# PAICS, PurE domain-containing protein in Felis catus [A0A2I2U1Y2]

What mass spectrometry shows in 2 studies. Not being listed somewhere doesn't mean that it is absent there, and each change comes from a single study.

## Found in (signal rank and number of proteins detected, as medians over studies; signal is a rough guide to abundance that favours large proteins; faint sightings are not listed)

* oocytes	no. 580 of 3200 (1 study)
* skeletal muscle	no. 1200 of 2100 (1 study)
* connective tissue	no. 1200 of 1800 (1 study)